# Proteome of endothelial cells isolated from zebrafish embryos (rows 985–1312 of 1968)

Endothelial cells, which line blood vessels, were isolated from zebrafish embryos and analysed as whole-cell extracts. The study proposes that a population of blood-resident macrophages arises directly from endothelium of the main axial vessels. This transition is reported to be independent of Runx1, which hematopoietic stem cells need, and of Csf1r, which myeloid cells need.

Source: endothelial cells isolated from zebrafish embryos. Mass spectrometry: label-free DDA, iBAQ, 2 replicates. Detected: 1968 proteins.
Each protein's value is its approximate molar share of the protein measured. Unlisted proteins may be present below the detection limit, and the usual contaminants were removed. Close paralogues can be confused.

985. znf346, Zinc finger protein 346	45 ppm
986. prdx4	45 ppm
987. psap, Prosaposin	45 ppm
988. hug, ELAV-like protein	45 ppm
989. si:ch211-264f5.6, Carcinoembryonic antigen-related cell adhesion molecule 5	45 ppm
990. ddx61, RNA helicase	45 ppm
991. eif3a, Eukaryotic translation initiation factor 3 subunit A	45 ppm
992. gnpda1, Glucosamine-6-phosphate isomerase	45 ppm
993. npm1b	45 ppm
994. atp1a1a.3	45 ppm
995. pgd, 6-phosphogluconate dehydrogenase, decarboxylating	44 ppm
996. glud1a	44 ppm
997. ncalda/ncaldb, Neurocalcin-delta A	44 ppm
998. A0A2R8QEC5	44 ppm
999. si:ch211-140m22.7, ATP synthase peripheral stalk subunit F6, mitochondrial	44 ppm
1000. vps29, Vacuolar protein sorting-associated protein 29	44 ppm
1001. hsp90a.1, Heat shock protein HSP 90-alpha 1	44 ppm
1002. ogdha, 2-oxoglutarate dehydrogenase complex component E1	44 ppm
1003. cndp2, Cytosolic non-specific dipeptidase	44 ppm
1004. lgals3, Galectin	44 ppm
1005. nudt5, ADP-sugar pyrophosphatase	44 ppm
1006. bub3, Mitotic checkpoint protein BUB3	43 ppm
1007. acadl	43 ppm
1008. cstf3, Cleavage stimulation factor subunit 3	43 ppm
1009. adrm1b, Proteasomal ubiquitin receptor ADRM1	43 ppm
1010. A0A2R8QRU4	43 ppm
1011. thy1, Thy-1 cell surface antigen	43 ppm
1012. prkacaa, cAMP-dependent protein kinase catalytic subunit alpha	43 ppm
1013. sf3b6, Splicing factor 3B subunit 6	43 ppm
1014. zc3h15, Zinc finger CCCH domain-containing protein 15	42 ppm
1015. dnajc8, DnaJ homolog subfamily C member 8	42 ppm
1016. fundc2, FUN14 domain-containing protein 2	42 ppm
1017. zgc:63831	42 ppm
1018. pcxa, Pyruvate carboxylase	42 ppm
1019. gabpa, GA-binding protein alpha chain	42 ppm
1020. tbcb	42 ppm
1021. gorasp2	42 ppm
1022. myl6, Myosin light polypeptide 6 isoform X2	42 ppm
1023. pbdc1, Polysaccharide biosynthesis domain-containing 1	41 ppm
1024. marcksb, Myristoylated alanine-rich C-kinase substrate	41 ppm
1025. npc2, NPC intracellular cholesterol transporter 2	41 ppm
1026. add1, Alpha-adducin	41 ppm
1027. elovl1b, Elongation of very long chain fatty acids protein 1	41 ppm
1028. nucb2a	41 ppm
1029. ndufa9a, NADH dehydrogenase [ubiquinone] 1 alpha subcomplex subunit 9, mitochondrial	41 ppm
1030. si:ch1073-205c8.4, NEDD8-conjugating enzyme UBC12	41 ppm
1031. upb1	40 ppm
1032. sf3a1, Splicing factor 3A subunit 1	40 ppm
1033. copa, Coatomer subunit alpha	40 ppm
1034. polr2c, DNA-directed RNA polymerase II subunit RPB3	40 ppm
1035. mb, Myoglobin	40 ppm
1036. serbp1b, SERPINE1 mRNA-binding protein 1 isoform X1	40 ppm
1037. padi2	40 ppm
1038. ptges3a, Prostaglandin E synthase 3	40 ppm
1039. vaspb, Vasodilator-stimulated phosphoprotein	40 ppm
1040. septin10, Septin	40 ppm
1041. rab5ab, small monomeric GTPase	39 ppm
1042. rpa2, Replication factor A protein 2	39 ppm
1043. smarca5, SWI/SNF-related matrix-associated actin-dependent regulator of chromatin subfamily A member 5	39 ppm
1044. nhp2, H/ACA ribonucleoprotein complex subunit 2-like protein	39 ppm
1045. A0A0R4IR75	39 ppm
1046. cnpy2	39 ppm
1047. srp14, Signal recognition particle 14 kDa protein	39 ppm
1048. ctsba, Cathepsin B	39 ppm
1049. rad21a, Double-strand-break repair protein rad21 homolog A	39 ppm
1050. tfg, Protein TFG	38 ppm
1051. prkra, Interferon-inducible double-stranded RNA-dependent protein kinase activator A homolog	38 ppm
1052. tubb5, Tubulin beta chain	38 ppm
1053. dpydb	38 ppm
1054. fbxo2, F-box only protein 2	38 ppm
1055. zgc:56095, Ferritin	38 ppm
1056. scamp1, Secretory carrier-associated membrane protein	38 ppm
1057. shmt1, Serine hydroxymethyltransferase	38 ppm
1058. puf60a, Poly(U)-binding-splicing factor PUF60a isoform X3	38 ppm
1059. larsb	38 ppm
1060. rpa1, Replication protein A 70 kDa DNA-binding subunit	38 ppm
1061. elocb, Elongin-C	38 ppm
1062. nccrp1, F-box only protein 50	38 ppm
1063. g3bp2b, Uncharacterized protein LOC406683	38 ppm
1064. mtch2, Mitochondrial carrier homolog 2	38 ppm
1065. pdlim5b	38 ppm
1066. armc1, Armadillo repeat-containing protein 1	37 ppm
1067. ubap2b, Ubiquitin-associated protein 2b	37 ppm
1068. sf1, Branchpoint-bridging protein	37 ppm
1069. copb1, Coatomer subunit beta	37 ppm
1070. hmgn1a, Non-histone chromosomal protein HMG-14A-like	37 ppm
1071. parvaa, Actopaxin	37 ppm
1072. dhfr	37 ppm
1073. selenbp1, Methanethiol oxidase	37 ppm
1074. ptbp1a, Polypyrimidine tract-binding protein 1	37 ppm
1075. ostf1, Osteoclast-stimulating factor 1	37 ppm
1076. dlat, Acetyltransferase component of pyruvate dehydrogenase complex	37 ppm
1077. cmpk, UMP-CMP kinase	36 ppm
1078. iqgap1	36 ppm
1079. rsu1, Ras suppressor protein 1	36 ppm
1080. rab8a, small monomeric GTPase	36 ppm
1081. bphl, Biphenyl hydrolase like	36 ppm
1082. ndufv1, NADH dehydrogenase [ubiquinone] flavoprotein 1, mitochondrial	36 ppm
1083. acadvl	36 ppm
1084. cttn	36 ppm
1085. fbp1a, Fructose-1,6-bisphosphatase 1	36 ppm
1086. cpne1, Copine-3	36 ppm
1087. czib, CXXC motif containing zinc binding protein	36 ppm
1088. sephs1, Selenide, water dikinase 1	35 ppm
1089. ewsr1b, EWS RNA-binding protein 1b	35 ppm
1090. lman2lb	35 ppm
1091. eif4a1b, RNA helicase	35 ppm
1092. sult1st1, Cytosolic sulfotransferase 1	35 ppm
1093. A0A0R4IR57	35 ppm
1094. gsnb, Gelsolin	35 ppm
1095. ppp2r1bb, Protein phosphatase 2 (Formerly 2A), regulatory subunit A, beta isoform	35 ppm
1096. grhprb, Glyoxylate reductase/hydroxypyruvate reductase	35 ppm
1097. luc7l3	35 ppm
1098. snx6, Sorting nexin	34 ppm
1099. Q6IQJ2	34 ppm
1100. prkar1aa, cAMP-dependent protein kinase type I-alpha regulatory subunit	34 ppm
1101. ndufs4, NADH dehydrogenase [ubiquinone] iron-sulfur protein 4, mitochondrial	34 ppm
1102. anxa1b, Annexin	34 ppm
1103. hprt1, Hypoxanthine phosphoribosyltransferase	34 ppm
1104. A0A0R4II73	34 ppm
1105. gale, UDP-glucose 4-epimerase	34 ppm
1106. epn2, Epsin 2	33 ppm
1107. srsf4, Serine and arginine-rich-splicing factor 4	33 ppm
1108. tmx2b, Thioredoxin-related transmembrane protein 2-B	33 ppm
1109. fip1l1, Pre-mRNA 3'-end-processing factor FIP1	33 ppm
1110. zgc:86896, Actin-related protein 2/3 complex subunit	33 ppm
1111. pdcd11	33 ppm
1112. anxa3b, Annexin	33 ppm
1113. atp2b4, Calcium-transporting ATPase	33 ppm
1114. ppp4cb, Serine/threonine-protein phosphatase 4 catalytic subunit B	33 ppm
1115. drg1, Developmentally-regulated GTP-binding protein 1	33 ppm
1116. apoa1a, Apolipoprotein A-Ia	32 ppm
1117. snrnp40, U5 small nuclear ribonucleoprotein 40 kDa protein	32 ppm
1118. mpc2	32 ppm
1119. eftud2	32 ppm
1120. nenf	32 ppm
1121. ubxn1, UBX domain-containing protein 1	32 ppm
1122. uqcrq, Cytochrome b-c1 complex subunit 8	32 ppm
1123. arrb2b, Arrb2b protein	32 ppm
1124. kpnb3, Importin-5	32 ppm
1125. ndufb7, NADH dehydrogenase [ubiquinone] 1 beta subcomplex subunit 7	32 ppm
1126. tia1, Cytotoxic granule associated RNA binding protein TIA1	32 ppm
1127. mt-nd2, NADH-ubiquinone oxidoreductase chain 2	32 ppm
1128. slc4a4a, Anion exchange protein	31 ppm
1129. kras, small monomeric GTPase	31 ppm
1130. rrm2, Ribonucleoside-diphosphate reductase subunit M2	31 ppm
1131. rcc2, Protein RCC2 homolog	31 ppm
1132. gfpt1, glutamine--fructose-6-phosphate transaminase (isomerizing)	31 ppm
1133. apeh	31 ppm
1134. rbms2a, RNA-binding motif, single stranded-interacting protein 2a	31 ppm
1135. wu:fc41f10, Wu:fc21g02	31 ppm
1136. FP085405.1	31 ppm
1137. tmco1, Calcium load-activated calcium channel	31 ppm
1138. stx12, Syntaxin-12	31 ppm
1139. usp5, Ubiquitin carboxyl-terminal hydrolase	31 ppm
1140. atxn2l, Ataxin 2-like	30 ppm
1141. atp6v1ab, H(+)-transporting two-sector ATPase	30 ppm
1142. ctnnd1, Catenin (cadherin-associated protein), delta 1	30 ppm
1143. sap18, Histone deacetylase complex subunit SAP18	30 ppm
1144. ppm1bb, Protein phosphatase 1B	30 ppm
1145. psmc1b, 26S proteasome regulatory subunit 4	30 ppm
1146. hip1, Huntingtin-interacting protein 1	30 ppm
1147. gatd3, Glutamine amidotransferase-like class 1 domain-containing protein 3, mitochondrial	30 ppm
1148. myhz2, Myosin, heavy polypeptide 2, fast muscle specific isoform X1	30 ppm
1149. txn, Thioredoxin	30 ppm
1150. vps35, Vacuolar protein sorting-associated protein 35	30 ppm
1151. myl13, Atrial myosin light chain	30 ppm
1152. hmgb1a, High mobility group box 1a	30 ppm
1153. lzic, Protein LZIC	30 ppm
1154. ap2b1, AP complex subunit beta	29 ppm
1155. bud31, Protein BUD31 homolog	29 ppm
1156. gpx1a, Glutathione peroxidase	29 ppm
1157. dnajb11, DnaJ homolog subfamily B member 11	29 ppm
1158. ncoa5, Nuclear receptor coactivator 5	29 ppm
1159. A0A0R4IGQ7	29 ppm
1160. A0A0R4IYU4	29 ppm
1161. igf2bp2a, Insulin-like growth factor 2 mRNA-binding protein 2a	29 ppm
1162. naa15a, N-alpha-acetyltransferase 15, NatA auxiliary subunit a	29 ppm
1163. A0A0R4ITI5	29 ppm
1164. rbm4.1, RNA-binding protein 4.1	29 ppm
1165. caprin1b	29 ppm
1166. gnb4b, Guanine nucleotide binding protein (G protein), beta polypeptide 4b isoform X1	29 ppm
1167. gpd1l, Glycerol-3-phosphate dehydrogenase 1-like protein	29 ppm
1168. phb2b, Prohibitin	28 ppm
1169. sf3b2, Splicing factor 3B subunit 2	28 ppm
1170. mta2, Metastasis-associated 1 family, member 2	28 ppm
1171. atp6v1e1b	28 ppm
1172. me3, Malic enzyme	28 ppm
1173. npepps	28 ppm
1174. polr2j, DNA-directed RNA polymerase II subunit RPB11-a	28 ppm
1175. pygb, Alpha-1,4 glucan phosphorylase	28 ppm
1176. ctcf, Transcriptional repressor CTCF	28 ppm
1177. ubl4a, Ubiquitin-like protein 4A	28 ppm
1178. palm1b, Paralemmin-1	27 ppm
1179. atp6v1ba	27 ppm
1180. shmt2, glycine hydroxymethyltransferase	27 ppm
1181. lmf2b, Lipase maturation factor	27 ppm
1182. phgdh, D-3-phosphoglycerate dehydrogenase	27 ppm
1183. hadhaa, Trifunctional enzyme subunit alpha, mitochondrial	27 ppm
1184. rpl5a, Large ribosomal subunit protein uL18	27 ppm
1185. myh11a	27 ppm
1186. ass1, Argininosuccinate synthase	27 ppm
1187. myhz1.3, Myosin heavy chain, fast skeletal muscle	27 ppm
1188. hars, Histidine--tRNA ligase	26 ppm
1189. rars	26 ppm
1190. zc3h7bb, Zinc finger CCCH-type-containing 7Bb	26 ppm
1191. tra2a, Transformer-2 protein homolog alpha	26 ppm
1192. ehd1a, EH domain-containing protein 1	26 ppm
1193. ndufb6, NADH dehydrogenase [ubiquinone] 1 beta subcomplex subunit 6	26 ppm
1194. pdia5	26 ppm
1195. mrc1a, Macrophage mannose receptor 1	26 ppm
1196. rrbp1a, Ribosome-binding protein 1a	26 ppm
1197. acss2, Acetyl-coenzyme A synthetase	26 ppm
1198. snrnp200, Activating signal cointegrator 1 complex subunit 3	26 ppm
1199. wdr5, WD repeat domain 5	26 ppm
1200. dhx15, ATP-dependent RNA helicase DHX15	26 ppm
1201. ap2m1b/ap2m1a, AP-2 complex subunit mu-B	26 ppm
1202. smarce1, SWI/SNF-related matrix-associated actin-dependent regulator of chromatin subfamily E member 1	26 ppm
1203. prmt3, Protein arginine N-methyltransferase 3	26 ppm
1204. dhx9	26 ppm
1205. smc2, Structural maintenance of chromosomes protein	25 ppm
1206. srprb	25 ppm
1207. stau2, Double-stranded RNA-binding protein Staufen homolog 2	25 ppm
1208. camk2b1, calcium/calmodulin-dependent protein kinase	25 ppm
1209. aldh1a2	25 ppm
1210. larsa	25 ppm
1211. tomm40, Mitochondrial import receptor subunit TOM40 homolog	25 ppm
1212. ppt1, Palmitoyl-protein thioesterase 1	25 ppm
1213. pnp6, Purine nucleoside phosphorylase	25 ppm
1214. magoh, Protein mago nashi homolog	25 ppm
1215. psmd9, 26S proteasome non-ATPase regulatory subunit 9	25 ppm
1216. mmut, Methylmalonyl-CoA mutase, mitochondrial	25 ppm
1217. ppil1, Peptidyl-prolyl cis-trans isomerase	25 ppm
1218. rangap1a, Ran GTPase-activating protein 1	25 ppm
1219. ndufs5, NADH dehydrogenase [ubiquinone] iron-sulfur protein 5	25 ppm
1220. vapal	24 ppm
1221. ptgdsb.1, Lipocalin-type prostaglandin D synthase-like protein	24 ppm
1222. itgb1a, Integrin beta	24 ppm
1223. tars	24 ppm
1224. yrk, Non-specific protein-tyrosine kinase	24 ppm
1225. hat1, Histone acetyltransferase type B catalytic subunit	24 ppm
1226. bccip, Protein BCCIP homolog	24 ppm
1227. dspa, Desmoplakin-A	24 ppm
1228. fmo5, Dimethylaniline monooxygenase	24 ppm
1229. lta4h, Leukotriene A(4) hydrolase	24 ppm
1230. ddx17, RNA helicase	24 ppm
1231. cyp1a, Cytochrome P450	24 ppm
1232. eppk1, Epiplakin	24 ppm
1233. si:ch211-286o17.1, Si:ch211-286o17.1	23 ppm
1234. atp5if1b, ATPase inhibitor B, mitochondrial	23 ppm
1235. pcbp2, Pcbp2 protein	23 ppm
1236. A0A0R4IK18	23 ppm
1237. tollip, Toll-interacting protein	23 ppm
1238. strap, Serine-threonine kinase receptor-associated protein	23 ppm
1239. psmd11b, 26S proteasome non-ATPase regulatory subunit 11B	23 ppm
1240. otub1b, Ubiquitin thioesterase	23 ppm
1241. A0A0G2L833	23 ppm
1242. ponzr1, Plac8 onzin-related protein 1	23 ppm
1243. hnrnpua, Heterogeneous nuclear ribonucleoprotein U isoform X1	23 ppm
1244. ubap2l, Ubiquitin-associated protein 2-like	23 ppm
1245. gsna, Gelsolin	23 ppm
1246. drap1, Dr1-associated corepressor	22 ppm
1247. prpf39, Pre-mRNA-processing factor 39	22 ppm
1248. aldh2.1	22 ppm
1249. A0A0R4IPV1	22 ppm
1250. gss, Glutathione synthetase	22 ppm
1251. idh3g, Isocitrate dehydrogenase	22 ppm
1252. sdhb, Succinate dehydrogenase [ubiquinone] iron-sulfur subunit, mitochondrial	22 ppm
1253. si:ch211-197h24.6, Si:ch211-197h24.6	22 ppm
1254. ckap4, Cytoskeleton-associated protein 4	22 ppm
1255. glyr1, Cytokine-like nuclear factor N-PAC	22 ppm
1256. rtn1a, Reticulon	22 ppm
1257. hspa14, Heat shock 70 kDa protein 14	22 ppm
1258. cpvl, Probable serine carboxypeptidase CPVL	22 ppm
1259. bin2a, Bridging integrator 2a	22 ppm
1260. naga, Alpha-galactosidase	22 ppm
1261. supt5h, Transcription elongation factor SPT5	22 ppm
1262. emc2, ER membrane protein complex subunit 2	21 ppm
1263. naxe, NAD(P)H-hydrate epimerase	21 ppm
1264. ndufb4, NADH dehydrogenase [ubiquinone] 1 beta subcomplex subunit 4	21 ppm
1265. pitpnaa, Phosphatidylinositol transfer protein alpha isoform	21 ppm
1266. mesd, LRP chaperone MESD	21 ppm
1267. ddx19	21 ppm
1268. rtraf, RNA transcription, translation and transport factor protein	21 ppm
1269. tomm70a	21 ppm
1270. nfyc, Nuclear transcription factor Y subunit gamma	21 ppm
1271. capns1a, Calpain small subunit 1a	21 ppm
1272. coa3a, Cytochrome c oxidase assembly factor 3 homolog, mitochondrial	21 ppm
1273. tpp1, Tripeptidyl-peptidase 1	21 ppm
1274. echs1, Enoyl-CoA hydratase, mitochondrial	20 ppm
1275. nucb1	20 ppm
1276. dye, Nuclear pore complex protein Nup93	20 ppm
1277. qars	20 ppm
1278. cyb5r3, NADH-cytochrome b5 reductase	20 ppm
1279. rap2b, small monomeric GTPase	20 ppm
1280. tnpo2a, Transportin 2 (Importin 3, Karyopherin beta 2b)	20 ppm
1281. sec22bb, Vesicle-trafficking protein SEC22b-B	20 ppm
1282. usp14, Ubiquitin carboxyl-terminal hydrolase	20 ppm
1283. snw1, SNW domain-containing protein 1	20 ppm
1284. dync1i2a, Dynein, cytoplasmic 1, intermediate chain 2a	20 ppm
1285. ftr82	20 ppm
1286. mcu, Calcium uniporter protein, mitochondrial	20 ppm
1287. si:dkey-183i3.5	20 ppm
1288. pdzk1, Na(+)/H(+) exchange regulatory cofactor NHE-RF3	19 ppm
1289. thoc1	19 ppm
1290. ctnnb1, Catenin beta-1	19 ppm
1291. smarca4a, Brahma protein-like protein 1	19 ppm
1292. cast, Calpastatin	19 ppm
1293. A0A0G2L009	19 ppm
1294. rab18b, Ras-related protein Rab-18-B	19 ppm
1295. dbn1	19 ppm
1296. fermt2, Fermitin family homolog 2	19 ppm
1297. prim2, DNA primase large subunit	19 ppm
1298. apoa4b.3, Apolipoprotein A-IV b, tandem duplicate 2	19 ppm
1299. smarcb1a, SWI/SNF-related matrix-associated actin-dependent regulator of chromatin subfamily B member 1-A	19 ppm
1300. hm13, Histocompatibility (minor) 13	19 ppm
1301. aldocb, Fructose-bisphosphate aldolase C-B	19 ppm
1302. septin7b, Septin	19 ppm
1303. im:7148473, Uncharacterized protein LOC767645	19 ppm
1304. septin15, Septin	19 ppm
1305. wu:fi12h07, Uncharacterized protein LOC550326 precursor	19 ppm
1306. arpp19a, cAMP-regulated phosphoprotein 19a	18 ppm
1307. jupa	18 ppm
1308. eif4g1a	18 ppm
1309. necap2, Adaptin ear-binding coat-associated protein 2	18 ppm
1310. tjp1a	18 ppm
1311. rbmx, RNA-binding motif protein, X chromosome	18 ppm
1312. ndufb11, NADH dehydrogenase [ubiquinone] 1 beta subcomplex subunit 11, mitochondrial	18 ppm